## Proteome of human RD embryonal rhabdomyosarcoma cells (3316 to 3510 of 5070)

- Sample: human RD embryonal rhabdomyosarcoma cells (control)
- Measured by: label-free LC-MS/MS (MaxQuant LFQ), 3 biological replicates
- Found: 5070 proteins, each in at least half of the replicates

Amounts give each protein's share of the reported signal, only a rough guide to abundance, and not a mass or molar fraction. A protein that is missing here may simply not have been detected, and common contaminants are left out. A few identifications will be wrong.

| Rank | Gene | Accession | Protein name | Share (ppm) | Found in |
| --- | --- | --- | --- | --- | --- |
| 3316 | DHPS | P49366 | Deoxyhypusine synthase | 14 | 3/3 |
| 3317 | G6PC3 | Q9BUM1 | Glucose-6-phosphatase 3 | 14 | 3/3 |
| 3318 | EIF1 | P41567 | Eukaryotic translation initiation factor 1 | 14 | 3/3 |
| 3319 | MED15 | Q96RN5 | Mediator of RNA polymerase II transcription subunit 15 | 14 | 3/3 |
| 3320 | HMG20A | Q9NP66 | High mobility group protein 20A | 14 | 3/3 |
| 3321 | ABT1 | Q9ULW3 | Activator of basal transcription 1 | 14 | 3/3 |
| 3322 | PGS1 | Q32NB8 | CDP-diacylglycerol--glycerol-3-phosphate 3-phosphatidyltransferase, mitochondrial | 14 | 3/3 |
| 3323 | REXO4 | Q9GZR2 | RNA exonuclease 4 | 14 | 3/3 |
| 3324 | PSMD10 | O75832 | 26S proteasome non-ATPase regulatory subunit 10 | 14 | 3/3 |
| 3325 | TMEM41A | Q96HV5 | Transmembrane protein 41A | 14 | 3/3 |
| 3326 | TMEM38B | Q9NVV0 | Trimeric intracellular cation channel type B | 14 | 3/3 |
| 3327 | NDUFA7 | O95182 | NADH dehydrogenase [ubiquinone] 1 alpha subcomplex subunit 7 | 14 | 3/3 |
| 3328 | FAH | P16930 | Fumarylacetoacetase | 14 | 2/3 |
| 3329 | SORBS3 | O60504 | Vinexin | 14 | 3/3 |
| 3330 | BLVRB | P30043 | Flavin reductase (NADPH) | 14 | 3/3 |
| 3331 | INF2 | Q27J81 | Inverted formin-2 | 14 | 3/3 |
| 3332 | SPART | Q8N0X7 | Spartin | 14 | 3/3 |
| 3333 | SLC20A2 | Q08357 | Sodium-dependent phosphate transporter 2 | 14 | 3/3 |
| 3334 | MRPL33 | O75394 | Large ribosomal subunit protein bL33m | 14 | 3/3 |
| 3335 | RAP2B | P61225 | Ras-related protein Rap-2b | 14 | 3/3 |
| 3336 | CNOT7 | Q9UIV1 | CCR4-NOT transcription complex subunit 7 | 14 | 3/3 |
| 3337 | RBM5 | P52756 | RNA-binding protein 5 | 14 | 3/3 |
| 3338 | STK4 | Q13043 | Serine/threonine-protein kinase 4 | 14 | 3/3 |
| 3339 | PLCG2 | P16885 | 1-phosphatidylinositol 4,5-bisphosphate phosphodiesterase gamma-2 | 14 | 3/3 |
| 3340 | UBA3 | Q8TBC4 | NEDD8-activating enzyme E1 catalytic subunit | 14 | 3/3 |
| 3341 | CMC1 | Q7Z7K0 | COX assembly mitochondrial protein homolog | 14 | 3/3 |
| 3342 | SELENON | Q9NZV5 | Selenoprotein N | 14 | 3/3 |
| 3343 | LSM14B | Q9BX40 | Protein LSM14 homolog B | 14 | 3/3 |
| 3344 | PAXBP1 | Q9Y5B6 | PAX3- and PAX7-binding protein 1 | 14 | 3/3 |
| 3345 | UGCG | Q16739 | Ceramide glucosyltransferase | 14 | 3/3 |
| 3346 | SHPRH | Q149N8 | E3 ubiquitin-protein ligase SHPRH | 14 | 2/3 |
| 3347 | RAP2C | Q9Y3L5 | Ras-related protein Rap-2c | 14 | 3/3 |
| 3348 | ACSF2 | Q96CM8 | Medium-chain acyl-CoA ligase ACSF2, mitochondrial | 14 | 3/3 |
| 3349 | MGA | Q8IWI9 | MAX gene-associated protein | 14 | 3/3 |
| 3350 | DCTPP1 | Q9H773 | dCTP pyrophosphatase 1 | 14 | 3/3 |
| 3351 | RUFY1 | Q96T51 | RUN and FYVE domain-containing protein 1 | 14 | 3/3 |
| 3352 | ABHD11 | Q8NFV4 | sn-1-specific diacylglycerol lipase ABHD11 | 14 | 3/3 |
| 3353 | CASP7 | P55210 | Caspase-7 | 14 | 3/3 |
| 3354 | ABCC1 | P33527 | Multidrug resistance-associated protein 1 | 14 | 3/3 |
| 3355 | COPS7B | Q9H9Q2 | COP9 signalosome complex subunit 7b | 14 | 3/3 |
| 3356 | MYO5B | Q9ULV0 | Unconventional myosin-Vb | 14 | 3/3 |
| 3357 | TST | Q16762 | Thiosulfate sulfurtransferase | 14 | 3/3 |
| 3358 | ACSS3 | Q9H6R3 | Acyl-CoA synthetase short-chain family member 3, mitochondrial | 14 | 3/3 |
| 3359 | NOP9 | Q86U38 | Nucleolar protein 9 | 14 | 3/3 |
| 3360 | TUBGCP2 | Q9BSJ2 | Gamma-tubulin complex component 2 | 14 | 3/3 |
| 3361 | CIZ1 | Q9ULV3 | Cip1-interacting zinc finger protein | 14 | 3/3 |
| 3362 | USP24 | Q9UPU5 | Ubiquitin carboxyl-terminal hydrolase 24 | 14 | 3/3 |
| 3363 | FBXO30 | Q8TB52 | F-box only protein 30 | 14 | 3/3 |
| 3364 | PNKP | Q96T60 | Bifunctional polynucleotide phosphatase/kinase | 14 | 3/3 |
| 3365 | MED1 | Q15648 | Mediator of RNA polymerase II transcription subunit 1 | 13 | 3/3 |
| 3366 | GMPPA | Q96IJ6 | Mannose-1-phosphate guanylyltransferase regulatory subunit alpha | 13 | 3/3 |
| 3367 | EXOSC3 | Q9NQT5 | Exosome complex component RRP40 | 13 | 3/3 |
| 3368 | MRPS21 | P82921 | Small ribosomal subunit protein bS21m | 13 | 3/3 |
| 3369 | NT5C2 | P49902 | Cytosolic purine 5'-nucleotidase | 13 | 3/3 |
| 3370 | INTS4 | Q96HW7 | Integrator complex subunit 4 | 13 | 3/3 |
| 3371 | QPCTL | Q9NXS2 | Glutaminyl-peptide cyclotransferase-like protein | 13 | 3/3 |
| 3372 | SRP19 | P09132 | Signal recognition particle 19 kDa protein | 13 | 3/3 |
| 3373 | RBM27 | Q9P2N5 | RNA-binding protein 27 | 13 | 3/3 |
| 3374 | FAM114A2 | Q9NRY5 | Protein FAM114A2 | 13 | 3/3 |
| 3375 | ZNF629 | Q9UEG4 | Zinc finger protein 629 | 13 | 3/3 |
| 3376 | SMIM20 | Q8N5G0 | Small integral membrane protein 20 | 13 | 3/3 |
| 3377 | MYH14 | Q7Z406 | Myosin-14 | 13 | 3/3 |
| 3378 | NUDCD3 | Q8IVD9 | NudC domain-containing protein 3 | 13 | 3/3 |
| 3379 | UBAC2 | Q8NBM4 | Ubiquitin-associated domain-containing protein 2 | 13 | 3/3 |
| 3380 | BUB1B | O60566 | Mitotic checkpoint serine/threonine-protein kinase BUB1 beta | 13 | 3/3 |
| 3381 | KNTC1 | P50748 | Kinetochore-associated protein 1 | 13 | 3/3 |
| 3382 | SNX5 | Q9Y5X3 | Sorting nexin-5 | 13 | 3/3 |
| 3383 | KANK2 | Q63ZY3 | KN motif and ankyrin repeat domain-containing protein 2 | 13 | 3/3 |
| 3384 | INTS6 | Q9UL03 | Integrator complex subunit 6 | 13 | 3/3 |
| 3385 | TOR3A | Q9H497 | Torsin-3A | 13 | 3/3 |
| 3386 | EXT2 | Q93063 | Exostosin-2 | 13 | 3/3 |
| 3387 | GLDC | P23378 | Glycine dehydrogenase (decarboxylating), mitochondrial | 13 | 3/3 |
| 3388 | SEC24A | O95486 | Protein transport protein Sec24A | 13 | 3/3 |
| 3389 | OSBPL3 | Q9H4L5 | Oxysterol-binding protein-related protein 3 | 13 | 3/3 |
| 3390 | ZNF462 | Q96JM2 | Zinc finger protein 462 | 13 | 3/3 |
| 3391 | DNAAF10 | Q96MX6 | Dynein axonemal assembly factor 10 | 13 | 3/3 |
| 3392 | GCLM | P48507 | Glutamate--cysteine ligase regulatory subunit | 13 | 3/3 |
| 3393 | CCDC25 | Q86WR0 | Coiled-coil domain-containing protein 25 | 13 | 3/3 |
| 3394 | SRFBP1 | Q8NEF9 | Serum response factor-binding protein 1 | 13 | 3/3 |
| 3395 | UBE2O | Q9C0C9 | (E3-independent) E2 ubiquitin-conjugating enzyme | 13 | 3/3 |
| 3396 | GIPC1 | O14908 | PDZ domain-containing protein GIPC1 | 13 | 3/3 |
| 3397 | FXN | Q16595 | Frataxin, mitochondrial | 13 | 3/3 |
| 3398 | TBP | P20226 | TATA-box-binding protein | 13 | 3/3 |
| 3399 | UBA5 | Q9GZZ9 | Ubiquitin-like modifier-activating enzyme 5 | 13 | 3/3 |
| 3400 | SELENOT | P62341 | Thioredoxin reductase-like selenoprotein T | 13 | 3/3 |
| 3401 | PPOX | P50336 | Protoporphyrinogen oxidase | 13 | 3/3 |
| 3402 | SURF1 | Q15526 | Surfeit locus protein 1 | 13 | 3/3 |
| 3403 | KIAA0319L | Q8IZA0 | Dyslexia-associated protein KIAA0319-like protein | 13 | 3/3 |
| 3404 | TRIT1 | Q9H3H1 | tRNA dimethylallyltransferase | 13 | 3/3 |
| 3405 | ARF6 | P62330 | ADP-ribosylation factor 6 | 13 | 3/3 |
| 3406 | BTAF1 | O14981 | TATA-binding protein-associated factor 172 | 13 | 3/3 |
| 3407 | TERT | O14746 | Telomerase reverse transcriptase | 13 | 2/3 |
| 3408 | POLA2 | Q14181 | DNA polymerase alpha subunit B | 13 | 3/3 |
| 3409 | LRCH3 | Q96II8 | DISP complex protein LRCH3 | 13 | 3/3 |
| 3410 | CLCN7 | P51798 | H(+)/Cl(-) exchange transporter 7 | 13 | 3/3 |
| 3411 | MPC1 | Q9Y5U8 | Mitochondrial pyruvate carrier 1 | 13 | 3/3 |
| 3412 | ARMCX1 | Q9P291 | Armadillo repeat-containing X-linked protein 1 | 13 | 3/3 |
| 3413 | TOLLIP | Q9H0E2 | Toll-interacting protein | 13 | 3/3 |
| 3414 | ORC5 | O43913 | Origin recognition complex subunit 5 | 13 | 3/3 |
| 3415 | SAR1B | Q9Y6B6 | Small COPII coat GTPase SAR1B | 13 | 3/3 |
| 3416 | DCTN6 | O00399 | Dynactin subunit 6 | 13 | 3/3 |
| 3417 | ANKHD1 | Q8IWZ3 | Ankyrin repeat and KH domain-containing protein 1 | 13 | 3/3 |
| 3418 | ANKRD52 | Q8NB46 | Serine/threonine-protein phosphatase 6 regulatory ankyrin repeat subunit C | 13 | 3/3 |
| 3419 | COX7A2L | O14548 | Cytochrome c oxidase subunit 7A2-like, mitochondrial | 13 | 3/3 |
| 3420 | CD55 | P08174 | Complement decay-accelerating factor | 13 | 3/3 |
| 3421 | TCAF1 | Q9Y4C2 | TRPM8 channel-associated factor 1 | 13 | 3/3 |
| 3422 | PLEKHA5 | Q9HAU0 | Pleckstrin homology domain-containing family A member 5 | 13 | 3/3 |
| 3423 | DEGS1 | O15121 | Sphingolipid delta(4)-desaturase DES1 | 13 | 3/3 |
| 3424 | ZCCHC8 | Q6NZY4 | Zinc finger CCHC domain-containing protein 8 | 13 | 3/3 |
| 3425 | CDC123 | O75794 | Translation initiation factor eIF2 assembly protein | 13 | 3/3 |
| 3426 | ARFGAP1 | Q8N6T3 | ADP-ribosylation factor GTPase-activating protein 1 | 13 | 3/3 |
| 3427 | SELENOH | Q8IZQ5 | Selenoprotein H | 13 | 3/3 |
| 3428 | DAGLB | Q8NCG7 | Diacylglycerol lipase-beta | 13 | 3/3 |
| 3429 | SPECC1L | Q69YQ0 | Cytospin-A | 13 | 3/3 |
| 3430 | MSI2 | Q96DH6 | RNA-binding protein Musashi homolog 2 | 13 | 3/3 |
| 3431 | FN3KRP | Q9HA64 | Ketosamine-3-kinase | 13 | 3/3 |
| 3432 | BET1 | O15155 | BET1 homolog | 13 | 3/3 |
| 3433 | TMEM230 | Q96A57 | Transmembrane protein 230 | 13 | 3/3 |
| 3434 | GGA2 | Q9UJY4 | ADP-ribosylation factor-binding protein GGA2 | 13 | 3/3 |
| 3435 | GMPR2 | Q9P2T1 | GMP reductase 2 | 13 | 3/3 |
| 3436 | LAMTOR5 | O43504 | Ragulator complex protein LAMTOR5 | 13 | 2/3 |
| 3437 | TUBB2A | Q13885 | Tubulin beta-2A chain | 13 | 3/3 |
| 3438 | C12orf57 | Q99622 | Protein C10 | 13 | 3/3 |
| 3439 | DHX8 | Q14562 | ATP-dependent RNA helicase DHX8 | 13 | 3/3 |
| 3440 | NEMF | O60524 | Ribosome quality control complex subunit NEMF | 13 | 3/3 |
| 3441 | PEA15 | Q15121 | Astrocytic phosphoprotein PEA-15 | 13 | 3/3 |
| 3442 | TSPAN9 | O75954 | Tetraspanin-9 | 13 | 3/3 |
| 3443 | ECHDC1 | Q9NTX5 | Ethylmalonyl-CoA decarboxylase | 13 | 3/3 |
| 3444 | KIF11 | P52732 | Kinesin-like protein KIF11 | 13 | 3/3 |
| 3445 | AGRN | O00468 | Agrin | 13 | 3/3 |
| 3446 | ZFP36L1 | Q07352 | mRNA decay activator protein ZFP36L1 | 13 | 3/3 |
| 3447 | TASOR2 | Q5VWN6 | Protein TASOR 2 | 13 | 3/3 |
| 3448 | VGLL2 | Q8N8G2 | Transcription cofactor vestigial-like protein 2 | 13 | 3/3 |
| 3449 | LIAS | O43766 | Lipoyl synthase, mitochondrial | 13 | 3/3 |
| 3450 | MED12 | Q93074 | Mediator of RNA polymerase II transcription subunit 12 | 13 | 3/3 |
| 3451 | CHLSN | Q9BRJ6 | Protein cholesin | 13 | 3/3 |
| 3452 | CDKN2AIP | Q9NXV6 | CDKN2A-interacting protein | 13 | 3/3 |
| 3453 | RRM2 | P31350 | Ribonucleoside-diphosphate reductase subunit M2 | 13 | 3/3 |
| 3454 | PEX19/DCAF8 | P40855 | Peroxisomal biogenesis factor 19 | 13 | 3/3 |
| 3455 | PTDSS2 | Q9BVG9 | Phosphatidylserine synthase 2 | 12 | 3/3 |
| 3456 | ARHGAP18 | Q8N392 | Rho GTPase-activating protein 18 | 12 | 3/3 |
| 3457 | NHERF1 | O14745 | Na(+)/H(+) exchange regulatory cofactor NHE-RF1 | 12 | 3/3 |
| 3458 | PDXK | O00764 | Pyridoxal kinase | 12 | 3/3 |
| 3459 | PSMB9 | P28065 | Proteasome subunit beta type-9 | 12 | 3/3 |
| 3460 | DCUN1D1 | Q96GG9 | DCN1-like protein 1 | 12 | 3/3 |
| 3461 | NSMCE1 | Q8WV22 | Non-structural maintenance of chromosomes element 1 homolog | 12 | 3/3 |
| 3462 | SLC44A1 | Q8WWI5 | Choline transporter-like protein 1 | 12 | 3/3 |
| 3463 | F5H0B0 | F5H0B0 |  | 12 | 3/3 |
| 3464 | CUSTOS | Q96C57 | Protein CUSTOS | 12 | 3/3 |
| 3465 | EP400 | Q96L91 | E1A-binding protein p400 | 12 | 3/3 |
| 3466 | LIMCH1 | Q9UPQ0 | LIM and calponin homology domains-containing protein 1 | 12 | 3/3 |
| 3467 | RPS6KA1 | Q15418 | Ribosomal protein S6 kinase alpha-1 | 12 | 3/3 |
| 3468 | NCOR1 | O75376 | Nuclear receptor corepressor 1 | 12 | 3/3 |
| 3469 | PRDM12 | Q9H4Q4 | PR domain zinc finger protein 12 | 12 | 2/3 |
| 3470 | TXNDC9 | O14530 | Thioredoxin domain-containing protein 9 | 12 | 3/3 |
| 3471 | STX16 | O14662 | Syntaxin-16 | 12 | 3/3 |
| 3472 | DRAP1 | Q14919 | Dr1-associated corepressor | 12 | 3/3 |
| 3473 | HEY1 | Q9Y5J3 | Hairy/enhancer-of-split related with YRPW motif protein 1 | 12 | 3/3 |
| 3474 | CRYBG1 | Q9Y4K1 | Beta/gamma crystallin domain-containing protein 1 | 12 | 3/3 |
| 3475 | QTRT2 | Q9H974 | Queuine tRNA-ribosyltransferase accessory subunit 2 | 12 | 3/3 |
| 3476 | MPG | P29372 | DNA-3-methyladenine glycosylase | 12 | 3/3 |
| 3477 | OSGEPL1 | Q9H4B0 | tRNA N6-adenosine threonylcarbamoyltransferase, mitochondrial | 12 | 3/3 |
| 3478 | SCAF8 | Q9UPN6 | SR-related and CTD-associated factor 8 | 12 | 3/3 |
| 3479 | PBX1 | P40424 | Pre-B-cell leukemia transcription factor 1 | 12 | 3/3 |
| 3480 | TRIM32 | Q13049 | E3 ubiquitin-protein ligase TRIM32 | 12 | 3/3 |
| 3481 | SCPEP1 | Q9HB40 | Retinoid-inducible serine carboxypeptidase | 12 | 3/3 |
| 3482 | PLXNA1 | Q9UIW2 | Plexin-A1 | 12 | 3/3 |
| 3483 | SLC25A17 | O43808 | Peroxisomal membrane protein PMP34 | 12 | 3/3 |
| 3484 | ATP6V1F | Q16864 | V-type proton ATPase subunit F | 12 | 3/3 |
| 3485 | NSMCE2 | Q96MF7 | E3 SUMO-protein ligase NSE2 | 12 | 3/3 |
| 3486 | COPS7A | Q9UBW8 | COP9 signalosome complex subunit 7a | 12 | 3/3 |
| 3487 | HMGN4 | O00479 | High mobility group nucleosome-binding domain-containing protein 4 | 12 | 3/3 |
| 3488 | SMARCD2 | Q92925 | SWI/SNF-related matrix-associated actin-dependent regulator of chromatin subfamily D member 2 | 12 | 3/3 |
| 3489 | SEPTIN6 | Q14141 | Septin-6 | 12 | 3/3 |
| 3490 | MALSU1 | Q96EH3 | Mitochondrial assembly of ribosomal large subunit protein 1 | 12 | 3/3 |
| 3491 | ATP1A3 | P13637 | Sodium/potassium-transporting ATPase subunit alpha-3 | 12 | 3/3 |
| 3492 | CGAS | Q8N884 | Cyclic GMP-AMP synthase | 12 | 3/3 |
| 3493 | PKN2 | Q16513 | Serine/threonine-protein kinase N2 | 12 | 3/3 |
| 3494 | ZMYND11 | Q15326 | Zinc finger MYND domain-containing protein 11 | 12 | 3/3 |
| 3495 | COL6A2 | P12110 | Collagen alpha-2(VI) chain | 12 | 3/3 |
| 3496 | AAR2 | Q9Y312 | Protein AAR2 homolog | 12 | 3/3 |
| 3497 | ZGPAT | Q8N5A5 | Zinc finger CCCH-type with G patch domain-containing protein | 12 | 3/3 |
| 3498 | MCUB | Q9NWR8 | Calcium uniporter regulatory subunit MCUb, mitochondrial | 12 | 3/3 |
| 3499 | QRICH1 | Q2TAL8 | Transcriptional regulator QRICH1 | 12 | 3/3 |
| 3500 | GALE | Q14376 | UDP-glucose 4-epimerase | 12 | 3/3 |
| 3501 | MAPK14 | Q16539 | Mitogen-activated protein kinase 14 | 12 | 3/3 |
| 3502 | MTERF3 | Q96E29 | Transcription termination factor 3, mitochondrial | 12 | 3/3 |
| 3503 | COX7A2 | P14406 | Cytochrome c oxidase subunit 7A2, mitochondrial | 12 | 3/3 |
| 3504 | RBBP6 | Q7Z6E9 | E3 ubiquitin-protein ligase RBBP6 | 12 | 3/3 |
| 3505 | NUDT1 | P36639 | Oxidized purine nucleoside triphosphate hydrolase | 12 | 3/3 |
| 3506 | ERCC4 | Q92889 | DNA repair endonuclease XPF | 12 | 3/3 |
| 3507 | MTMR2 | Q13614 | Phosphatidylinositol-3,5-bisphosphate 3-phosphatase MTMR2 | 12 | 2/3 |
| 3508 | RNF149 | Q8NC42 | E3 ubiquitin-protein ligase RNF149 | 12 | 3/3 |
| 3509 | KAT7 | O95251 | Histone acetyltransferase KAT7 | 12 | 3/3 |
| 3510 | ARMC1 | Q9NVT9 | Armadillo repeat-containing protein 1 | 12 | 3/3 |